Title: Tb927.11.3250 (dynein heavy chain, putative) in Trypanosoma brucei

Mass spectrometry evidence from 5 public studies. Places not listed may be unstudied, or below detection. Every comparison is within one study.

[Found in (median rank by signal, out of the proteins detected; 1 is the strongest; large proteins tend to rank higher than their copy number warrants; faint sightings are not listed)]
* bloodstream form	no. 56 of 3900 (1 study)
* cultured cells	no. 280 of 3700 (4 studies, 74 to 500)

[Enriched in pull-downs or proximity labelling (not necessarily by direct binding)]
* CARP3-BirA* proximity labelling vs control — streptavidin pull-downs from Trypanosoma brucei bloodstream forms — 2× (n=3)